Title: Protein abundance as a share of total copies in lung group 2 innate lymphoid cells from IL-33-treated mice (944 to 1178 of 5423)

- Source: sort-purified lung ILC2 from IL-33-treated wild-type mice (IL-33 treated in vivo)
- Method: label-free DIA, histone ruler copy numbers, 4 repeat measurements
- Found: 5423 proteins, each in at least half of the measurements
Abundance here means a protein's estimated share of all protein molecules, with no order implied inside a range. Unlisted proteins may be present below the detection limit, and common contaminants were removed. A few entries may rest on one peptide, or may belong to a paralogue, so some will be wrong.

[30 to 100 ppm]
- Acadm
- Acin1
- Acly
- Actr1a
- Actr1b
- Acyp1
- Ahcyl2
- Aifm1
- Aip
- Ak3
- Akr1c13
- Alad
- Aldh18a1
- Alox5
- Ap1b1
- Ap1m1
- Ap2m1
- Apobec3
- Apool
- Arhgap1
- Arhgef6
- Arl1
- Arpc5l
- Atad3a
- Atp5f1d
- Bdh1
- Bud31
- Cad
- Casp1
- Cat
- Cbx1
- Cd47
- Cdc73
- Cdipt
- Cdk1
- Cdv3
- Cggbp1
- Chchd3
- Cisd2
- Clta
- Cmpk2
- Cope
- Cops4
- Coro2a
- Cpne1
- Cpne3
- Cpsf6
- Csnk2a1
- Csnk2b
- Ctbp1
- Cyb5b
- Dazap1
- Ddx46
- Denr
- Dlat
- Dnm2
- Dnmt1
- Dpm1
- Dpp3
- Dync1h1
- Dync1li1
- Echs1
- Edf1
- Eef1e1
- Eif3k
- Eif5
- Eloc
- Faah
- Farsa
- Fasn
- Fth1
- Ftl1
- Galk1
- Gart
- Gfap
- Glrx3
- Gls
- Glyr1
- Gmps
- Gnai3
- Gpd2
- Grap2
- Grpel1
- Gsr
- Gtpbp4
- Hmga1
- Hmgn5
- Hmox2
- Hnrnpul1
- Hsd17b12
- Ikzf1
- Il16
- Ilf3
- Ipo5
- Isy1
- Itm2b
- Jpt1
- Lap3
- Lig1
- Lsm7
- Luc7l
- Luc7l2
- Lypla2
- M6pr
- Map4
- Mapk3
- Mcts1
- Metap2
- Mical1
- Mki67
- Mocs3
- Mogs
- Mpc2
- Mrpl12
- Mrpl20
- Mrto4
- Mta2
- Myg1
- Naa50
- Nasp
- Ndufa11
- Ndufa2
- Ndufa6
- Ndufb11
- Ndufb5
- Ndufb6
- Ndufc2
- Ndufs4
- Ndufs6
- Nmi
- Nras
- Nsf
- Nsun2
- Nt5c3a
- Nucks1
- Nudt3
- Nup93
- Oxct1
- Parp1
- Pbdc1
- Pdcd6
- Pfdn6
- Pgm1
- Pgrmc2
- Phpt1
- Pitrm1
- Pmm2
- Polr2e
- Polr2k
- Ppm1g
- Pptc7
- Prg2
- Prkacb
- Psmb6
- Psmb9
- Psmd8
- Ptpn6
- Pycr2
- Pym1
- Qars1
- Rab4b
- Rab6a
- Rab8b
- Rap1a
- Rasal3
- Raver1
- Rbx1
- Rcsd1
- Ripk3
- Rnpep
- Rnps1
- Rpa2
- Rrm1
- Rsu1
- Rtn3
- Sacm1l
- Samm50
- Samsn1
- Sash3
- Sbds
- Scp2
- Sdhc
- Sec13
- Selenot
- Septin2
- Sf1
- Sfxn3
- Sh3bp1
- Sh3kbp1
- Slc25a20
- Smc1a
- Smc2
- Smc3
- Sms
- Smu1
- Snrnp40
- Snrpc
- Snx3
- Spr
- Sptan1
- Srrt
- Srsf5
- Ssbp1
- Stat5b
- Suclg2
- Tars1
- Tes
- Thumpd1
- Timm13
- Tmed7
- Tmem43
- Tmx1
- Tmx3
- Tnpo1
- Tomm40
- Top2a
- Tpd52l2
- Trap1
- Tspo
- Txndc12
- Txndc17
- Txnrd1
- Ubtf
- Ubxn1
- Uggt1
- Umps
- Usp14
- Vapb
- Vbp1
- Vps25
- Vps35
- Vps4b
- Was
- Wipf1
- Znf706